Title: PVA22 – Vesicle-associated protein 2-2 in Arabidopsis thaliana

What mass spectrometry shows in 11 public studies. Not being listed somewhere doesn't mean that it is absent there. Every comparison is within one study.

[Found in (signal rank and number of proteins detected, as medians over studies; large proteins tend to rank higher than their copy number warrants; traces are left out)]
seedling — #2000 of 5000 (4 studies, 1100 to 2800)
whole plant — #4300 of 10000 (1 study)
cell suspension culture — #3300 of 4800 (1 study)
root — #4300 of 6400 (2 studies, 3100 to 5500)

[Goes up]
96 h white light vs 0 h (etiolated) — whole seedlings of Arabidopsis thaliana Col-0 grown 3 days in the dark — 5x (n=3)
nitrogen starvation vs control with nitrogen — Arabidopsis thaliana Col-0 plants — 1.8x (n=4)
carbon starvation vs control with carbon, in atg5 knockout — Arabidopsis thaliana plants — 1.6x (n=4)
nitrogen starvation vs control with nitrogen, in atg5 knockout — Arabidopsis thaliana plants — 7.2x (n=4)
nitrogen starvation vs control with nitrogen, in atg7 knockout — Arabidopsis thaliana plants — 3.4x (n=4)
nitrogen starvation vs control with nitrogen, in atg8 nine-gene mutant — Arabidopsis thaliana plants — 2.8x (n=4)

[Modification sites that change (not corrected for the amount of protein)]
K212 ubiquitination (K-ε-GG) (B9DHD7): dexamethasone (10 µM, 6 h, VND7 induction) vs mock, in VND7-VP16-GR line — 10-day-old Arabidopsis thaliana seedlings — 2.2x higher (n=4)
K289 ubiquitination (K-ε-GG) (B9DHD7): dexamethasone (10 µM, 6 h, VND7 induction) vs mock, in VND7-VP16-GR line — 10-day-old Arabidopsis thaliana seedlings — 2x higher (n=4)
K313 ubiquitination (K-ε-GG) (B9DHD7): dexamethasone (10 µM, 6 h, VND7 induction) vs mock, in VND7-VP16-GR line — 10-day-old Arabidopsis thaliana seedlings — 2.6x higher (n=4)
K322 ubiquitination (K-ε-GG) (B9DHD7): dexamethasone (10 µM, 6 h, VND7 induction) vs mock, in VND7-VP16-GR line — 10-day-old Arabidopsis thaliana seedlings — 2.3x higher (n=4)
T138 phosphorylation (B9DHD7): phosphate vs phosphate-starved — Arabidopsis thaliana suspension cell cultures — 12x higher (n=4)
T138 phosphorylation (B9DHD7): phosphite vs phosphate-starved — Arabidopsis thaliana suspension cell cultures — 6.1x higher (n=3)